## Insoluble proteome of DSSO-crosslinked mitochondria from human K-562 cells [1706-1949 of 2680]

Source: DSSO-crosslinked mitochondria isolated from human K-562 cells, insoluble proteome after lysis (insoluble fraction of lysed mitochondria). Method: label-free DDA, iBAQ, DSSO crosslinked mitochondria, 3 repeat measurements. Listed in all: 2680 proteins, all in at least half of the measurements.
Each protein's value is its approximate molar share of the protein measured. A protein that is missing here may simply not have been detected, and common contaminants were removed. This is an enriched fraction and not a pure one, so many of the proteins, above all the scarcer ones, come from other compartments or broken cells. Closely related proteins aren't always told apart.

| Symbol | Description | Amount (ppm) | Detected in | Usual location |
| --- | --- | --- | --- | --- |
| SAR1A | Small COPII coat GTPase SAR1A | 27 | 3/3 | endoplasmic reticulum and Golgi |
| CDCA3 | Cell division cycle-associated protein 3 | 27 | 3/3 | cytoplasm and cytosol |
| HEPH | Hephaestin | 27 | 3/3 | basolateral cell membrane |
| PSMA7/PSMA8 | Proteasome subunit alpha type-7 | 27 | 3/3 | cytoplasm and nucleus |
| B3GAT3 | Galactosylgalactosylxylosylprotein 3-beta-glucuronosyltransferase 3 | 27 | 3/3 | Golgi |
| MTFR1L | Mitochondrial fission regulator 1-like | 27 | 3/3 | mitochondrion |
| DNM2 | Dynamin-2 | 27 | 3/3 | cytoplasm and cytoskeleton |
| SLC39A7 | Zinc transporter SLC39A7 | 27 | 3/3 | endoplasmic reticulum and Golgi |
| LYRM2 | LYR motif-containing protein 2 | 27 | 3/3 | mitochondrion |
| IGFBP4 | Insulin-like growth factor-binding protein 4 | 27 | 3/3 | secreted |
| B4GALT3 | Beta-1,4-galactosyltransferase 3 | 27 | 3/3 | Golgi |
| VTI1A | Vesicle transport through interaction with t-SNAREs homolog 1A | 27 | 3/3 | cytoplasmic vesicle and Golgi |
| SDHC | Succinate dehydrogenase cytochrome b560 subunit, mitochondrial | 27 | 3/3 | mitochondrion |
| ARGLU1 | Arginine and glutamate-rich protein 1 | 27 | 3/3 | nucleus and chromosome |
| NADK2 | NAD kinase 2, mitochondrial | 27 | 3/3 | mitochondrion |
| PPIC | Peptidyl-prolyl cis-trans isomerase C | 27 | 3/3 | cytoplasm |
| PSEN2 | Presenilin-2 | 27 | 3/3 | endoplasmic reticulum and Golgi |
| C8orf82 | UPF0598 protein C8orf82 | 27 | 3/3 |  |
| COLEC11 | Collectin-11 | 27 | 3/3 | secreted |
| CD33 | Myeloid cell surface antigen CD33 | 27 | 3/3 | cell membrane and peroxisome |
| NOA1 | Nitric oxide-associated protein 1 | 27 | 3/3 | mitochondrion |
| H2AX | Histone H2AX | 27 | 3/3 | nucleus and chromosome |
| TMEM223 | Transmembrane protein 223 | 27 | 3/3 | mitochondrion |
| BCAT2 | Branched-chain-amino-acid aminotransferase, mitochondrial | 27 | 3/3 | mitochondrion |
| SLC37A4 | Glucose-6-phosphate exchanger SLC37A4 | 27 | 3/3 | endoplasmic reticulum |
| STK11IP | Serine/threonine-protein kinase 11-interacting protein | 26 | 3/3 | cytoplasm |
| EIF6 | Eukaryotic translation initiation factor 6 | 26 | 3/3 | cytoplasm and nucleus |
| PSMC2 | 26S proteasome regulatory subunit 7 | 26 | 3/3 | cytoplasm |
| PDCD6 | Programmed cell death protein 6 | 26 | 3/3 | endoplasmic reticulum and cytoplasmic vesicle |
| SLC18B1 | MFS-type transporter SLC18B1 | 26 | 3/3 | cytoplasmic vesicle and secretory vesicle membrane |
| ALG2 | Alpha-1,3/1,6-mannosyltransferase ALG2 | 26 | 3/3 | endoplasmic reticulum |
| CNST | Consortin | 26 | 3/3 | cell membrane and Golgi |
| IGF2BP3 | Insulin-like growth factor 2 mRNA-binding protein 3 | 26 | 3/3 | nucleus and cytoplasm |
| HVCN1 | Voltage-gated hydrogen channel 1 | 26 | 3/3 | cell membrane and apical cell membrane |
| PRKACA/PRKACB | cAMP-dependent protein kinase catalytic subunit alpha | 26 | 3/3 | cytoplasm and cell membrane |
| SFT2D3 | Vesicle transport protein SFT2C | 26 | 3/3 | membrane |
| RBM8A | RNA-binding protein 8A | 26 | 3/3 | nucleus and cytoplasm |
| RBMX/RBMXL1/RBMXL2 | RNA-binding motif protein, X chromosome | 26 | 3/3 | nucleus |
| EIF3E | Eukaryotic translation initiation factor 3 subunit E | 26 | 3/3 | cytoplasm and nucleus |
| DHRS7 | Dehydrogenase/reductase SDR family member 7 | 26 | 3/3 | endoplasmic reticulum |
| SCFD2 | Sec1 family domain-containing protein 2 | 26 | 3/3 |  |
| HTRA2 | Serine protease HTRA2, mitochondrial | 26 | 3/3 | mitochondrion and endoplasmic reticulum |
| YTHDF2 | YTH domain-containing family protein 2 | 26 | 3/3 | cytoplasm and cytosol |
| FAR2 | Fatty acyl-CoA reductase 2 | 25 | 3/3 | peroxisome |
| SCAMP1 | Secretory carrier-associated membrane protein 1 | 25 | 3/3 | Golgi and recycling endosome membrane |
| LACTB | Serine beta-lactamase-like protein LACTB, mitochondrial | 25 | 3/3 | mitochondrion |
| ATP6V0A2 | V-type proton ATPase 116 kDa subunit a 2 | 25 | 3/3 | cell membrane and endosome membrane |
| MAN1A2 | Mannosyl-oligosaccharide 1,2-alpha-mannosidase IB | 25 | 3/3 | Golgi |
| TMEM263 | Transmembrane protein 263 | 25 | 3/3 | membrane |
| SLC15A4 | Solute carrier family 15 member 4 | 25 | 3/3 | lysosome and endosome membrane |
| POMK | Protein O-mannose kinase | 25 | 3/3 | endoplasmic reticulum |
| TMEM41A | Transmembrane protein 41A | 25 | 3/3 | membrane |
| SEC22A | Vesicle-trafficking protein SEC22a | 25 | 3/3 | endoplasmic reticulum |
| COA1 | Cytochrome c oxidase assembly factor 1 homolog | 25 | 3/3 | mitochondrion |
| COPB2 | Coatomer subunit beta' | 25 | 3/3 | cytoplasm and cytosol |
| CKS1B | Cyclin-dependent kinases regulatory subunit 1 | 25 | 3/3 |  |
| SRSF6/SRSF4/SRSF5 | Serine/arginine-rich splicing factor 6 | 25 | 3/3 | nucleus |
| CNTRL | Centriolin | 25 | 3/3 | cytoplasm and cytoskeleton |
| SLC39A14 | Metal cation symporter ZIP14 | 25 | 3/3 | cell membrane and apical cell membrane |
| ERLEC1 | Endoplasmic reticulum lectin 1 | 25 | 3/3 | endoplasmic reticulum |
| ACOX3 | Peroxisomal acyl-coenzyme A oxidase 3 | 25 | 3/3 | peroxisome |
| RTCB | RNA-splicing ligase RtcB homolog | 25 | 3/3 | nucleus and cytoplasm |
| RHEB | GTP-binding protein Rheb | 25 | 3/3 | endomembrane system and lysosome |
| ARF5 | ADP-ribosylation factor 5 | 25 | 3/3 | Golgi and cytoplasm |
| NUTF2 | Nuclear transport factor 2 | 25 | 3/3 | cytoplasm and cytosol |
| MOB4 | MOB-like protein phocein | 25 | 3/3 | cytoplasm and perinuclear region |
| SIL1 | Nucleotide exchange factor SIL1 | 25 | 3/3 | endoplasmic reticulum |
| TMTC3 | Protein O-mannosyl-transferase TMTC3 | 25 | 3/3 | membrane and endoplasmic reticulum |
| GULP1 | PTB domain-containing engulfment adapter protein 1 | 24 | 3/3 | cytoplasm |
| L2HGDH | L-2-hydroxyglutarate dehydrogenase, mitochondrial | 24 | 3/3 | mitochondrion |
| HNRNPL | Heterogeneous nuclear ribonucleoprotein L | 24 | 3/3 | nucleus and nucleoplasm |
| DCTN2 | Dynactin subunit 2 | 24 | 3/3 | cytoplasm and cytoskeleton |
| POGLUT3 | Protein O-glucosyltransferase 3 | 24 | 3/3 | endoplasmic reticulum |
| VCL | Vinculin | 24 | 3/3 | cell membrane and cell junction |
| CUX1 | Protein CASP | 24 | 3/3 | Golgi |
| EFR3A | Protein EFR3 homolog A | 24 | 3/3 | cell membrane and cytoplasm |
| NPEPPS | Puromycin-sensitive aminopeptidase | 24 | 3/3 | cytoplasm and cytosol |
| TMEM245 | Transmembrane protein 245 | 24 | 3/3 | membrane |
| PRKAR2A | cAMP-dependent protein kinase type II-alpha regulatory subunit | 24 | 3/3 | cytoplasm and cell membrane |
| HINT2 | Adenosine 5'-monophosphoramidase HINT2 | 24 | 3/3 | mitochondrion |
| GALNS | N-acetylgalactosamine-6-sulfatase | 24 | 3/3 | lysosome |
| PALM | Paralemmin-1 | 24 | 3/3 | cell membrane and cell projection |
| EIF3M | Eukaryotic translation initiation factor 3 subunit M | 24 | 3/3 | cytoplasm |
| PNKD | Probable thioesterase PNKD | 23 | 3/3 | cell membrane and mitochondrion |
| EHD2 | EH domain-containing protein 2 | 23 | 3/3 | cell membrane and membrane |
| CTBS | Di-N-acetylchitobiase | 23 | 3/3 | lysosome |
| ARL2 | ADP-ribosylation factor-like protein 2 | 23 | 3/3 | mitochondrion and cytoplasm |
| ABCF1 | ATP-binding cassette sub-family F member 1 | 23 | 3/3 | cytoplasm and nucleus |
| EIF5B | Eukaryotic translation initiation factor 5B | 23 | 3/3 | cytoplasm |
| DDAH2 | Putative hydrolase DDAH2 | 23 | 3/3 | cytoplasm and mitochondrion |
| SRSF7 | Serine/arginine-rich splicing factor 7 | 23 | 3/3 | nucleus and cytoplasm |
| TKT | Transketolase | 23 | 3/3 |  |
| SMPD4 | Sphingomyelin phosphodiesterase 4 | 23 | 3/3 | endoplasmic reticulum and Golgi |
| MTHFD1 | C-1-tetrahydrofolate synthase, cytoplasmic | 23 | 3/3 | cytoplasm |
| KXD1 | KxDL motif-containing protein 1 | 23 | 3/3 | lysosome |
| LMBRD1 | Lysosomal cobalamin transport escort protein LMBD1 | 23 | 3/3 | endoplasmic reticulum and lysosome |
| PLD1 | Phospholipase D1 | 23 | 3/3 | cytoplasm and perinuclear region |
| PTCD1 | Pentatricopeptide repeat-containing protein 1, mitochondrial | 23 | 3/3 | mitochondrion |
| RBBP7/RBBP4 | Histone-binding protein RBBP7 | 23 | 3/3 | nucleus |
| DOLPP1 | Dolichyldiphosphatase 1 | 23 | 3/3 | endoplasmic reticulum |
| BBC3 | Bcl-2-binding component 3, isoforms 1/2 | 23 | 3/3 | mitochondrion |
| VBP1 | Prefoldin subunit 3 | 22 | 3/3 | cytoplasm and nucleus |
| UBE2M | NEDD8-conjugating enzyme Ubc12 | 22 | 3/3 |  |
| RANGAP1 | Ran GTPase-activating protein 1 | 22 | 3/3 | cytoplasm and nucleus |
| FKBP9 | Peptidyl-prolyl cis-trans isomerase FKBP9 | 22 | 3/3 | endoplasmic reticulum |
| QPCTL | Glutaminyl-peptide cyclotransferase-like protein | 22 | 3/3 | Golgi |
| EPHX2 | Bifunctional epoxide hydrolase 2 | 22 | 3/3 | cytoplasm and peroxisome |
| BORCS7 | BLOC-1-related complex subunit 7 | 22 | 2/3 | lysosome |
| MTERF3 | Transcription termination factor 3, mitochondrial | 22 | 3/3 | mitochondrion |
| P4HA2 | Prolyl 4-hydroxylase subunit alpha-2 | 22 | 3/3 | endoplasmic reticulum |
| RSPRY1 | RING finger and SPRY domain-containing protein 1 | 22 | 3/3 | secreted |
| PANX1 | Pannexin-1 | 22 | 3/3 | cell membrane and endoplasmic reticulum |
| ITPA | Inosine triphosphate pyrophosphatase | 22 | 3/3 | cytoplasm |
| EDC4 | Enhancer of mRNA-decapping protein 4 | 22 | 3/3 | cytoplasm and p-body |
| CLN6 | Ceroid-lipofuscinosis neuronal protein 6 | 22 | 3/3 | endoplasmic reticulum |
| PSMC5 | 26S proteasome regulatory subunit 8 | 22 | 3/3 | cytoplasm and nucleus |
| MCAT | Malonyl-CoA-acyl carrier protein transacylase, mitochondrial | 22 | 3/3 | mitochondrion |
| OGFOD3 | 2-oxoglutarate and iron-dependent oxygenase domain-containing protein 3 | 22 | 3/3 | membrane |
| ELMOD2 | ELMO domain-containing protein 2 | 22 | 3/3 |  |
| RSU1 | Ras suppressor protein 1 | 21 | 3/3 |  |
| UBIAD1 | UbiA prenyltransferase domain-containing protein 1 | 21 | 3/3 | endoplasmic reticulum and Golgi |
| PSMC6 | 26S proteasome regulatory subunit 10B | 21 | 3/3 | cytoplasm and nucleus |
| PAFAH2 | Platelet-activating factor acetylhydrolase 2, cytoplasmic | 21 | 3/3 | cytoplasm and membrane |
| PROS1 | Vitamin K-dependent protein S | 21 | 3/3 | secreted |
| PI4KA | Phosphatidylinositol 4-kinase alpha | 21 | 3/3 | cytoplasm and cell membrane |
| TOR4A | Torsin-4A | 21 | 3/3 | membrane |
| HDHD5 | Haloacid dehalogenase-like hydrolase domain-containing 5 | 21 | 3/3 |  |
| DDX6 | Probable ATP-dependent RNA helicase DDX6 | 21 | 3/3 | cytoplasm and p-body |
| FTH1 | Ferritin heavy chain | 21 | 3/3 | cytoplasm and lysosome |
| PUS1 | Pseudouridylate synthase 1 homolog | 21 | 3/3 | mitochondrion and nucleus |
| CTDSP1 | Carboxy-terminal domain RNA polymerase II polypeptide A small phosphatase 1 | 21 | 3/3 | nucleus |
| TNFRSF10A | Tumor necrosis factor receptor superfamily member 10A | 21 | 3/3 | cell membrane and membrane raft |
| RNF149 | E3 ubiquitin-protein ligase RNF149 | 21 | 3/3 | membrane |
| PEX1 | Peroxisomal ATPase PEX1 | 21 | 3/3 | cytoplasm and cytosol |
| KEL | Kell blood group glycoprotein | 21 | 3/3 | cell membrane |
| MRPL32 | Large ribosomal subunit protein bL32m | 21 | 3/3 | mitochondrion |
| RETSAT | All-trans-retinol 13,14-reductase | 21 | 3/3 | endoplasmic reticulum |
| NCEH1 | Neutral cholesterol ester hydrolase 1 | 21 | 3/3 | cell membrane and microsome |
| ADAM17 | Disintegrin and metalloproteinase domain-containing protein 17 | 21 | 3/3 | cell membrane |
| SYVN1 | E3 ubiquitin-protein ligase synoviolin | 20 | 3/3 | endoplasmic reticulum |
| VPS28 | Vacuolar protein sorting-associated protein 28 homolog | 20 | 3/3 | cell membrane and late endosome membrane |
| MOV10 | Helicase MOV-10 | 20 | 3/3 | cytoplasm and p-body |
| OXSR1 | Serine/threonine-protein kinase OSR1 | 20 | 3/3 | cytoplasm |
| PRKAG1 | 5'-AMP-activated protein kinase subunit gamma-1 | 20 | 3/3 |  |
| PEX12 | Peroxisome assembly protein 12 | 20 | 3/3 | peroxisome |
| SLC20A1 | Sodium-dependent phosphate transporter 1 | 20 | 3/3 | cell membrane |
| STARD3NL | STARD3 N-terminal-like protein | 20 | 3/3 | late endosome membrane |
| UFD1 | Ubiquitin recognition factor in ER-associated degradation protein 1 | 20 | 3/3 | nucleus and cytoplasm |
| ABCB8 | Mitochondrial potassium channel ATP-binding subunit | 20 | 3/3 | mitochondrion |
| LYPLA2 | Acyl-protein thioesterase 2 | 20 | 3/3 | cytoplasm |
| ATP2C1 | Calcium-transporting ATPase type 2C member 1 | 20 | 3/3 | Golgi |
| UROD | Uroporphyrinogen decarboxylase | 20 | 3/3 | cytoplasm and cytosol |
| MACROD1 | ADP-ribose glycohydrolase MACROD1 | 20 | 3/3 | nucleus |
| CPD | Carboxypeptidase D | 20 | 3/3 | cell membrane |
| HSPH1 | Heat shock protein 105 kDa | 20 | 3/3 | cytoplasm |
| PON2 | Serum paraoxonase/arylesterase 2 | 20 | 3/3 | membrane |
| LYPLAL1 | Lysophospholipase-like protein 1 | 20 | 3/3 | cytoplasm and cytosol |
| PKP2 | Plakophilin-2 | 20 | 3/3 | nucleus and cell junction |
| ANXA11 | Annexin A11 | 20 | 3/3 | cytoplasm and melanosome |
| PTK7 | Inactive tyrosine-protein kinase 7 | 20 | 3/3 | membrane and cell junction |
| FADS3 | Fatty acid desaturase 3 | 20 | 3/3 | endoplasmic reticulum |
| MEST | Mesoderm-specific transcript homolog protein | 20 | 3/3 | endoplasmic reticulum |
| GATB | Glutamyl-tRNA(Gln) amidotransferase subunit B, mitochondrial | 20 | 3/3 | mitochondrion |
| CISD3 | CDGSH iron-sulfur domain-containing protein 3, mitochondrial | 20 | 3/3 | mitochondrion |
| COX18 | Cytochrome c oxidase assembly protein COX18, mitochondrial | 20 | 3/3 | mitochondrion |
| MRPS11 | Small ribosomal subunit protein uS11m | 20 | 3/3 | mitochondrion |
| SNRPD3 | Small nuclear ribonucleoprotein Sm D3 | 20 | 3/3 | cytoplasm and cytosol |
| PNP | Purine nucleoside phosphorylase | 19 | 3/3 | cytoplasm |
| EIF4B | Eukaryotic translation initiation factor 4B | 19 | 3/3 |  |
| TMC6 | Transmembrane channel-like protein 6 | 19 | 3/3 | endoplasmic reticulum and Golgi |
| COCH | Cochlin | 19 | 3/3 | secreted and extracellular space |
| CMPK2 | UMP-CMP kinase 2, mitochondrial | 19 | 3/3 | mitochondrion |
| SARS1 | Serine--tRNA ligase, cytoplasmic | 19 | 3/3 | cytoplasm and nucleus |
| EIF2B1 | Translation initiation factor eIF2B subunit alpha | 19 | 3/3 | cytoplasm and cytosol |
| SEMA4C | Semaphorin-4C | 19 | 3/3 | postsynaptic density membrane and cytoplasmic vesicle |
| TMEM115 | Transmembrane protein 115 | 19 | 3/3 | Golgi |
| PRKCQ | Protein kinase C theta type | 19 | 3/3 | cytoplasm and cell membrane |
| LIMS1 | LIM and senescent cell antigen-like-containing domain protein 1 | 19 | 3/3 | cell junction and focal adhesion |
| ECM1 | Extracellular matrix protein 1 | 19 | 3/3 | secreted and extracellular space |
| SFXN4 | Sideroflexin-4 | 19 | 3/3 | mitochondrion |
| ARCN1 | Coatomer subunit delta | 19 | 3/3 | cytoplasm and Golgi |
| EPB41L1 | Band 4.1-like protein 1 | 19 | 3/3 | cytoplasm and cytoskeleton |
| CEPT1 | Choline/ethanolaminephosphotransferase 1 | 19 | 3/3 | endoplasmic reticulum and nucleus |
| SLC9A1 | Sodium/hydrogen exchanger 1 | 19 | 3/3 | cell membrane and basolateral cell membrane |
| COL18A1 | Collagen alpha-1(XVIII) chain | 19 | 3/3 | secreted and extracellular space |
| ARSA | Arylsulfatase A | 19 | 3/3 | endoplasmic reticulum and lysosome |
| PDE12 | 2',5'-phosphodiesterase 12 | 19 | 3/3 | mitochondrion |
| SLC19A2 | Thiamine transporter 1 | 19 | 3/3 | cell membrane |
| CCDC126 | Coiled-coil domain-containing protein 126 | 19 | 3/3 | secreted |
| BOLA2 | BolA-like protein 2 | 19 | 3/3 | cytoplasm and nucleus |
| BLMH | Bleomycin hydrolase | 19 | 3/3 | cytoplasm and cytoplasmic granule |
| PSMA3 | Proteasome subunit alpha type-3 | 19 | 3/3 | cytoplasm and nucleus |
| PEX16 | Peroxisomal membrane protein PEX16 | 19 | 3/3 | peroxisome |
| SFPQ | Splicing factor, proline- and glutamine-rich | 19 | 3/3 | nucleus and cytoplasm |
| MFSD8 | Major facilitator superfamily domain-containing protein 8 | 19 | 3/3 | endosome membrane and lysosome |
| AIMP1 | Aminoacyl tRNA synthase complex-interacting multifunctional protein 1 | 19 | 3/3 | nucleus and cytoplasm |
| AP3B1 | AP-3 complex subunit beta-1 | 18 | 3/3 | cytoplasmic vesicle and clathrin-coated vesicle membrane |
| CYBC1 | Cytochrome b-245 chaperone 1 | 18 | 3/3 | endoplasmic reticulum |
| TWSG1 | Twisted gastrulation protein homolog 1 | 18 | 3/3 | secreted |
| SAMSN1 | SAM domain-containing protein SAMSN-1 | 18 | 3/3 | nucleus and cytoplasm |
| MANBA | Beta-mannosidase | 18 | 3/3 | lysosome |
| PFDN6 | Prefoldin subunit 6 | 18 | 3/3 |  |
| EIF3H | Eukaryotic translation initiation factor 3 subunit H | 18 | 3/3 | cytoplasm |
| NUP155 | Nuclear pore complex protein Nup155 | 18 | 3/3 | nucleus and nuclear pore complex |
| GORASP2 | Golgi reassembly-stacking protein 2 | 18 | 3/3 | Golgi and endoplasmic reticulum |
| VPS26A | Vacuolar protein sorting-associated protein 26A | 18 | 3/3 | cytoplasm and endosome membrane |
| PARL | Presenilin-associated rhomboid-like protein, mitochondrial | 18 | 3/3 | mitochondrion and nucleus |
| DGCR2 | Integral membrane protein DGCR2/IDD | 18 | 3/3 | membrane |
| HDHD3 | Haloacid dehalogenase-like hydrolase domain-containing protein 3 | 18 | 3/3 |  |
| SH3GLB1 | Endophilin-B1 | 18 | 3/3 | cytoplasm and Golgi |
| AHNAK | Neuroblast differentiation-associated protein AHNAK | 18 | 3/3 | nucleus |
| UBE2J1 | Ubiquitin-conjugating enzyme E2 J1 | 18 | 3/3 | endoplasmic reticulum |
| PSMC4 | 26S proteasome regulatory subunit 6B | 18 | 3/3 | cytoplasm and nucleus |
| MARS1 | Methionine--tRNA ligase, cytoplasmic | 18 | 3/3 | cytoplasm and cytosol |
| FARSA | Phenylalanine--tRNA ligase alpha subunit | 18 | 3/3 | cytoplasm |
| SSRP1 | FACT complex subunit SSRP1 | 18 | 3/3 | nucleus and nucleolus |
| YBX3 | Y-box-binding protein 3 | 18 | 3/3 | cytoplasm and nucleus |
| SLC7A6 | Y+L amino acid transporter 2 | 18 | 3/3 | cell membrane |
| OTUB1 | Ubiquitin thioesterase OTUB1 | 18 | 3/3 | cytoplasm |
| PRKAB1 | 5'-AMP-activated protein kinase subunit beta-1 | 18 | 3/3 |  |
| AP1M1/AP1M2 | AP-1 complex subunit mu-1 | 18 | 3/3 | Golgi and cytoplasmic vesicle |
| SLC12A7 | Solute carrier family 12 member 7 | 17 | 3/3 | cell membrane |
| RPUSD4 | Pseudouridylate synthase RPUSD4, mitochondrial | 17 | 3/3 | mitochondrion and nucleus |
| KYAT3 | Kynurenine--oxoglutarate transaminase 3 | 17 | 3/3 |  |
| SLC25A29 | Mitochondrial basic amino acids transporter | 17 | 3/3 | mitochondrion |
| EIF3J | Eukaryotic translation initiation factor 3 subunit J | 17 | 3/3 | cytoplasm |
| TACO1 | Translational activator of cytochrome c oxidase 1 | 17 | 3/3 | mitochondrion |
| ADIPOR2 | Adiponectin receptor protein 2 | 17 | 3/3 | cell membrane |
| ZDHHC17 | Palmitoyltransferase ZDHHC17 | 17 | 3/3 | Golgi and cytoplasmic vesicle membrane |
| SRSF1 | Serine/arginine-rich splicing factor 1 | 17 | 3/3 | cytoplasm and nucleus |
| PSMD14 | 26S proteasome non-ATPase regulatory subunit 14 | 17 | 3/3 |  |
| UXS1 | UDP-glucuronic acid decarboxylase 1 | 17 | 3/3 | Golgi |
| DTYMK | Thymidylate kinase | 17 | 3/3 |  |
| GNPTG | N-acetylglucosamine-1-phosphotransferase subunit gamma | 17 | 3/3 | secreted and Golgi |
| ENDOG | Endonuclease G, mitochondrial | 17 | 3/3 | mitochondrion |
| SPRYD4 | SPRY domain-containing protein 4 | 17 | 3/3 |  |
| MDK | Midkine | 17 | 3/3 | secreted |
| DNAJB1 | DnaJ homolog subfamily B member 1 | 17 | 3/3 | cytoplasm and nucleus |
| ABHD12 | Lysophosphatidylserine lipase ABHD12 | 17 | 3/3 | endoplasmic reticulum |
| ANXA7 | Annexin A7 | 17 | 3/3 |  |
| BUB3 | Mitotic checkpoint protein BUB3 | 17 | 3/3 | nucleus and chromosome |
| LRRC47 | Leucine-rich repeat-containing protein 47 | 17 | 3/3 |  |
| VARS1 | Valine--tRNA ligase | 17 | 3/3 |  |
| BAK1 | Bcl-2 homologous antagonist/killer | 17 | 3/3 | mitochondrion |